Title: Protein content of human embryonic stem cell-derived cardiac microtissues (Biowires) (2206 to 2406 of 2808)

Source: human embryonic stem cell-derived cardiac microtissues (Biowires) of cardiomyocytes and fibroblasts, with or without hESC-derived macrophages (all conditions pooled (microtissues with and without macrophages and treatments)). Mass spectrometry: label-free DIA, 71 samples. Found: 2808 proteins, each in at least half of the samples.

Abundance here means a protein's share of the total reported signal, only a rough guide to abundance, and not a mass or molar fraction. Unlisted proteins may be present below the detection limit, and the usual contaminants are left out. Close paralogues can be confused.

- NOL3 – Nucleolar protein 3; 37 ppm, detected in 63 of 71
- MMP14 – Matrix metalloproteinase-14; 37 ppm
- NUP160 – Nuclear pore complex protein Nup160; 37 ppm
- DIAPH1 – Protein diaphanous homolog 1; 37 ppm, detected in 68 of 71
- TXNRD2 – Thioredoxin reductase 2, mitochondrial; 37 ppm, detected in 67 of 71
- TRMT112 – Multifunctional methyltransferase subunit TRM112-like protein; 37 ppm, detected in 63 of 71
- RRBP1 – Ribosome-binding protein 1; 37 ppm, detected in 69 of 71
- TBCD – Tubulin-specific chaperone D; 37 ppm
- THOP1 – Thimet oligopeptidase; 37 ppm, detected in 69 of 71
- REEP5 – Receptor expression-enhancing protein 5; 37 ppm, detected in 62 of 71
- MRPL40 – Large ribosomal subunit protein mL40; 37 ppm, detected in 69 of 71
- SRSF5 – Serine/arginine-rich splicing factor 5; 37 ppm, detected in 40 of 71
- SKIC3 – Superkiller complex protein 3; 37 ppm
- YME1L1 – ATP-dependent zinc metalloprotease YME1L1; 37 ppm, detected in 69 of 71
- TNS1 – Tensin-1; 37 ppm
- DDX24 – ATP-dependent RNA helicase DDX24; 37 ppm
- UBA2 – SUMO-activating enzyme subunit 2; 37 ppm, detected in 51 of 71
- MID1 – E3 ubiquitin-protein ligase Midline-1; 37 ppm
- COPS7A – COP9 signalosome complex subunit 7a; 37 ppm, detected in 70 of 71
- ARG2 – Arginase-2, mitochondrial; 37 ppm, detected in 48 of 71
- TTC1 – Tetratricopeptide repeat protein 1; 36 ppm, detected in 65 of 71
- NRP1 – Neuropilin-1; 36 ppm
- USP28 – Ubiquitin carboxyl-terminal hydrolase 28; 36 ppm, detected in 64 of 71
- NFIB – Nuclear factor 1 B-type; 36 ppm, detected in 55 of 71
- IK – Protein Red; 36 ppm
- PLCXD3 – PI-PLC X domain-containing protein 3; 36 ppm
- TSC22D1 – TSC22 domain family protein 1; 36 ppm, detected in 70 of 71
- LRRFIP1 – Leucine-rich repeat flightless-interacting protein 1; 36 ppm, detected in 63 of 71
- ACSS3 – Acyl-CoA synthetase short-chain family member 3, mitochondrial; 36 ppm, detected in 68 of 71
- TACO1 – Translational activator of cytochrome c oxidase 1; 36 ppm
- PLS3 – Plastin-3; 36 ppm, detected in 69 of 71
- COPS3 – COP9 signalosome complex subunit 3; 36 ppm
- OSBPL8 – Oxysterol-binding protein-related protein 8; 36 ppm, detected in 70 of 71
- TOR1A – Torsin-1A; 36 ppm, detected in 66 of 71
- SRP68 – Signal recognition particle subunit SRP68; 36 ppm
- BAZ1B – Tyrosine-protein kinase BAZ1B; 35 ppm, detected in 68 of 71
- LZIC – Protein LZIC; 35 ppm, detected in 62 of 71
- TIMP3 – Metalloproteinase inhibitor 3; 35 ppm, detected in 56 of 71
- EML1 – Echinoderm microtubule-associated protein-like 1; 35 ppm, detected in 66 of 71
- ERH – Enhancer of rudimentary homolog; 35 ppm
- ZCCHC3 – Zinc finger CCHC domain-containing protein 3; 35 ppm
- MRPS10 – Small ribosomal subunit protein uS10m; 35 ppm
- DCTN3 – Dynactin subunit 3; 35 ppm
- MCEE – Methylmalonyl-CoA epimerase, mitochondrial; 35 ppm, detected in 56 of 71
- SFXN4 – Sideroflexin-4; 35 ppm, detected in 61 of 71
- CNOT1 – CCR4-NOT transcription complex subunit 1; 35 ppm, detected in 67 of 71
- POLR2A – DNA-directed RNA polymerase II subunit RPB1; 35 ppm, detected in 69 of 71
- GGCT – Gamma-glutamylcyclotransferase; 35 ppm, detected in 66 of 71
- NMNAT1 – Nicotinamide/nicotinic acid mononucleotide adenylyltransferase 1; 35 ppm, detected in 65 of 71
- BAG6 – Large proline-rich protein BAG6; 35 ppm, detected in 65 of 71
- PACS1 – Phosphofurin acidic cluster sorting protein 1; 34 ppm, detected in 67 of 71
- RUSF1 – RUS family member 1; 34 ppm, detected in 58 of 71
- MRE11 – Double-strand break repair protein MRE11; 34 ppm
- GOLGA2 – Golgin subfamily A member 2; 34 ppm, detected in 60 of 71
- ATOX1 – Copper transport protein ATOX1; 34 ppm
- SPG7 – Mitochondrial inner membrane m-AAA protease component paraplegin; 34 ppm, detected in 68 of 71
- TNS3 – Tensin-3; 34 ppm, detected in 50 of 71
- PLXNB2 – Plexin-B2; 34 ppm, detected in 57 of 71
- SKIC8 – Superkiller complex protein 8; 34 ppm, detected in 52 of 71
- CNOT10 – CCR4-NOT transcription complex subunit 10; 34 ppm, detected in 60 of 71
- PPIH – Peptidyl-prolyl cis-trans isomerase H; 34 ppm, detected in 66 of 71
- GM2A – Ganglioside GM2 activator; 34 ppm, detected in 60 of 71
- MRPL43 – Large ribosomal subunit protein mL43; 34 ppm, detected in 68 of 71
- ATL3 – Atlastin-3; 34 ppm
- SUPT6H – Transcription elongation factor SPT6; 34 ppm, detected in 51 of 71
- NAV1 – Neuron navigator 1; 34 ppm, detected in 65 of 71
- SCUBE3 – Signal peptide, CUB and EGF-like domain-containing protein 3; 34 ppm, detected in 65 of 71
- PDCD4 – Programmed cell death protein 4; 34 ppm, detected in 53 of 71
- NCALD – Neurocalcin-delta; 34 ppm
- PURA – Transcriptional activator protein Pur-alpha; 34 ppm, detected in 62 of 71
- NRM – Nurim; 34 ppm, detected in 63 of 71
- CUL3 – Cullin-3; 34 ppm
- UBE2O – (E3-independent) E2 ubiquitin-conjugating enzyme; 34 ppm
- RAB24 – Ras-related protein Rab-24; 34 ppm
- MIX23 – Protein MIX23; 33 ppm, detected in 59 of 71
- FSTL1 – Follistatin-related protein 1; 33 ppm, detected in 42 of 71
- ACSF3 – Malonate--CoA ligase ACSF3, mitochondrial; 33 ppm
- CPS1 – Carbamoyl-phosphate synthase [ammonia], mitochondrial; 33 ppm, detected in 61 of 71
- ATP2B1 – Plasma membrane calcium-transporting ATPase 1; 33 ppm, detected in 69 of 71
- CLASP1 – CLIP-associating protein 1; 33 ppm, detected in 64 of 71
- MOXD1 – DBH-like monooxygenase protein 1; 33 ppm
- PIP4K2A – Phosphatidylinositol 5-phosphate 4-kinase type-2 alpha; 33 ppm, detected in 70 of 71
- MRPL10 – Large ribosomal subunit protein uL10m; 33 ppm, detected in 56 of 71
- MAN2C1 – Alpha-mannosidase 2C1; 33 ppm
- ATP6V1H – V-type proton ATPase subunit H; 33 ppm, detected in 66 of 71
- CARS1 – Cysteine--tRNA ligase, cytoplasmic; 33 ppm, detected in 70 of 71
- DNAJC3 – DnaJ homolog subfamily C member 3; 33 ppm, detected in 58 of 71
- RPL36A – Large ribosomal subunit protein eL42; 33 ppm, detected in 69 of 71
- CDC42BPB – Serine/threonine-protein kinase MRCK beta; 33 ppm, detected in 65 of 71
- ELP1 – Elongator complex protein 1; 33 ppm, detected in 68 of 71
- CLTB – Clathrin light chain B; 33 ppm, detected in 69 of 71
- EMC8 – ER membrane protein complex subunit 8; 33 ppm, detected in 70 of 71
- TRNT1 – CCA tRNA nucleotidyltransferase 1, mitochondrial; 33 ppm
- ABCD1 – ATP-binding cassette sub-family D member 1; 33 ppm, detected in 70 of 71
- DDX21 – Nucleolar RNA helicase 2; 33 ppm, detected in 69 of 71
- MFF – Mitochondrial fission factor; 33 ppm
- MESD – LRP chaperone MESD; 33 ppm, detected in 70 of 71
- PRELP – Prolargin; 33 ppm, detected in 69 of 71
- FAP – Prolyl endopeptidase FAP; 33 ppm, detected in 60 of 71
- SPHKAP – A-kinase anchor protein SPHKAP; 33 ppm, detected in 70 of 71
- ENOPH1 – Enolase-phosphatase E1; 33 ppm, detected in 70 of 71
- U2SURP – U2 snRNP-associated SURP motif-containing protein; 33 ppm, detected in 65 of 71
- GMPPB – Mannose-1-phosphate guanylyltransferase catalytic subunit beta; 33 ppm, detected in 70 of 71
- MYO18B – Unconventional myosin-XVIIIb; 33 ppm
- TMLHE – Trimethyllysine dioxygenase, mitochondrial; 33 ppm
- VPS26C – Vacuolar protein sorting-associated protein 26C; 32 ppm, detected in 53 of 71
- WRNIP1 – ATPase WRNIP1; 32 ppm
- PBRM1 – Protein polybromo-1; 32 ppm, detected in 58 of 71
- SEC24B – Protein transport protein Sec24B; 32 ppm
- DPP3 – Dipeptidyl peptidase 3; 32 ppm, detected in 63 of 71
- CRNKL1 – Crooked neck-like protein 1; 32 ppm, detected in 59 of 71
- LSM4 – U6 snRNA-associated Sm-like protein LSm4; 32 ppm, detected in 61 of 71
- SNRPA – U1 small nuclear ribonucleoprotein A; 32 ppm, detected in 61 of 71
- UBQLN1 – Ubiquilin-1; 32 ppm, detected in 43 of 71
- GON7 – EKC/KEOPS complex subunit GON7; 32 ppm, detected in 68 of 71
- PDLIM7 – PDZ and LIM domain protein 7; 32 ppm, detected in 51 of 71
- BZW1 – eIF5-mimic protein 2; 32 ppm, detected in 63 of 71
- CHLSN – Protein cholesin; 32 ppm, detected in 68 of 71
- ZNF326 – DBIRD complex subunit ZNF326; 32 ppm, detected in 64 of 71
- LSM2 – U6 snRNA-associated Sm-like protein LSm2; 32 ppm, detected in 70 of 71
- RHOG – Rho-related GTP-binding protein RhoG; 32 ppm, detected in 43 of 71
- RRAGC – Ras-related GTP-binding protein C; 32 ppm
- EIF1AX – Eukaryotic translation initiation factor 1A, X-chromosomal; 32 ppm, detected in 70 of 71
- PLEKHA5 – Pleckstrin homology domain-containing family A member 5; 32 ppm, detected in 70 of 71
- FOXRED1 – FAD-dependent oxidoreductase domain-containing protein 1; 31 ppm
- TRAPPC1 – Trafficking protein particle complex subunit 1; 31 ppm, detected in 66 of 71
- UQCC2 – Ubiquinol-cytochrome c reductase complex assembly factor 2; 31 ppm, detected in 68 of 71
- POLR2B – DNA-directed RNA polymerase II subunit RPB2; 31 ppm, detected in 61 of 71
- EIF2B5 – Translation initiation factor eIF2B subunit epsilon; 31 ppm, detected in 70 of 71
- PPID – Peptidyl-prolyl cis-trans isomerase D; 31 ppm, detected in 66 of 71
- VPS53 – Vacuolar protein sorting-associated protein 53 homolog; 31 ppm, detected in 68 of 71
- HCFC1 – Host cell factor 1; 31 ppm, detected in 69 of 71
- PTPRK – Receptor-type tyrosine-protein phosphatase kappa; 31 ppm, detected in 67 of 71
- ERBB2 – Receptor tyrosine-protein kinase erbB-2; 31 ppm, detected in 70 of 71
- SCYL2 – SCY1-like protein 2; 31 ppm, detected in 66 of 71
- MRPL28 – Large ribosomal subunit protein bL28m; 31 ppm, detected in 70 of 71
- PCID2 – PCI domain-containing protein 2; 31 ppm, detected in 60 of 71
- ADPGK – ADP-dependent glucokinase; 31 ppm, detected in 68 of 71
- GLOD4 – Glyoxalase domain-containing protein 4; 31 ppm
- PAK2 – Serine/threonine-protein kinase PAK 2; 31 ppm
- BUD31 – Protein BUD31 homolog; 31 ppm, detected in 70 of 71
- PPP3CA – Protein phosphatase 3 catalytic subunit alpha; 31 ppm, detected in 67 of 71
- TSG101 – Tumor susceptibility gene 101 protein; 31 ppm
- USP13 – Ubiquitin carboxyl-terminal hydrolase 13; 31 ppm, detected in 69 of 71
- ENDOD1 – Endonuclease domain-containing 1 protein; 30 ppm
- PARS2 – Probable proline--tRNA ligase, mitochondrial; 30 ppm, detected in 64 of 71
- STRA6 – Receptor for retinol uptake STRA6; 30 ppm, detected in 70 of 71
- PFDN6 – Prefoldin subunit 6; 30 ppm
- TAPBP – Tapasin; 30 ppm, detected in 65 of 71
- TIMM8B – Mitochondrial import inner membrane translocase subunit Tim8 B; 30 ppm, detected in 59 of 71
- LMF2 – Lipase maturation factor 2; 30 ppm, detected in 53 of 71
- CLUH – Clustered mitochondria protein homolog; 30 ppm, detected in 70 of 71
- PLPBP – Pyridoxal phosphate homeostasis protein; 30 ppm, detected in 65 of 71
- YBX3 – Y-box-binding protein 3; 30 ppm
- PDGFRB – Platelet-derived growth factor receptor beta; 30 ppm, detected in 68 of 71
- RBM4B – RNA-binding protein 4B; 30 ppm, detected in 69 of 71
- UCHL5 – Ubiquitin carboxyl-terminal hydrolase isozyme L5; 30 ppm, detected in 68 of 71
- PNKP – Bifunctional polynucleotide phosphatase/kinase; 30 ppm, detected in 70 of 71
- RAB8B – Ras-related protein Rab-8B; 30 ppm, detected in 60 of 71
- STIM1 – Stromal interaction molecule 1; 30 ppm, detected in 68 of 71
- NSUN2 – RNA cytosine C(5)-methyltransferase NSUN2; 30 ppm
- AKR1C3 – Aldo-keto reductase family 1 member C3; 30 ppm, detected in 60 of 71
- ABCC1 – Multidrug resistance-associated protein 1; 30 ppm, detected in 67 of 71
- RNF213 – E3 ubiquitin-protein ligase RNF213; 30 ppm, detected in 65 of 71
- PGAM5 – Serine/threonine-protein phosphatase PGAM5, mitochondrial; 30 ppm
- DRG1 – Developmentally-regulated GTP-binding protein 1; 30 ppm, detected in 67 of 71
- RNASEH2C – Ribonuclease H2 subunit C; 30 ppm, detected in 67 of 71
- LIN7C – Protein lin-7 homolog C; 30 ppm
- NMT1 – Glycylpeptide N-tetradecanoyltransferase 1; 29 ppm, detected in 68 of 71
- MAGT1 – Dolichyl-diphosphooligosaccharide--protein glycosyltransferase subunit MAGT1; 29 ppm, detected in 67 of 71
- NCSTN – Nicastrin; 29 ppm, detected in 58 of 71
- ANO6 – Anoctamin-6; 29 ppm, detected in 66 of 71
- SF3B4 – Splicing factor 3B subunit 4; 29 ppm, detected in 66 of 71
- HEBP2 – Heme-binding protein 2; 29 ppm
- PNN – Pinin; 29 ppm
- DHRS7 – Dehydrogenase/reductase SDR family member 7; 29 ppm, detected in 49 of 71
- FN3K – Fructosamine-3-kinase; 29 ppm, detected in 65 of 71
- PSIP1 – PC4 and SFRS1-interacting protein; 29 ppm, detected in 70 of 71
- NUP133 – Nuclear pore complex protein Nup133; 29 ppm
- DCAF8 – DDB1- and CUL4-associated factor 8; 29 ppm, detected in 65 of 71
- ELAC2 – Zinc phosphodiesterase ELAC protein 2; 29 ppm, detected in 58 of 71
- ENAH – Protein enabled homolog; 29 ppm, detected in 67 of 71
- SRRM1 – Serine/arginine repetitive matrix protein 1; 29 ppm, detected in 44 of 71
- ALPL – Alkaline phosphatase, tissue-nonspecific isozyme; 29 ppm, detected in 69 of 71
- GUSB – Beta-glucuronidase; 29 ppm, detected in 52 of 71
- TOM1L2 – TOM1-like protein 2; 29 ppm, detected in 69 of 71
- ASMTL – Probable bifunctional dTTP/UTP pyrophosphatase/methyltransferase protein; 29 ppm, detected in 63 of 71
- POLR2E – DNA-directed RNA polymerases I, II, and III subunit RPABC1; 29 ppm, detected in 69 of 71
- NUDT2 – Bis(5'-nucleosyl)-tetraphosphatase [asymmetrical]; 29 ppm, detected in 69 of 71
- EEFSEC – Selenocysteine-specific elongation factor; 29 ppm
- PAM – Peptidyl-glycine alpha-amidating monooxygenase; 29 ppm
- SLC2A4 – Solute carrier family 2, facilitated glucose transporter member 4; 29 ppm, detected in 69 of 71
- LCMT1 – Leucine carboxyl methyltransferase 1; 29 ppm, detected in 64 of 71
- LRPAP1 – Alpha-2-macroglobulin receptor-associated protein; 28 ppm, detected in 69 of 71
- DNMT3A – DNA (cytosine-5)-methyltransferase 3A; 28 ppm, detected in 65 of 71
- ALDH16A1 – Aldehyde dehydrogenase family 16 member A1; 28 ppm, detected in 56 of 71
- PARVB – Beta-parvin; 28 ppm
- TM7SF2 – Delta(14)-sterol reductase TM7SF2; 28 ppm, detected in 43 of 71
- MYOZ1 – Myozenin-1; 28 ppm, detected in 63 of 71
- PFKFB2 – 6-phosphofructo-2-kinase/fructose-2,6-bisphosphatase 2; 28 ppm, detected in 67 of 71
- KIF13A – Kinesin-like protein KIF13A; 28 ppm, detected in 69 of 71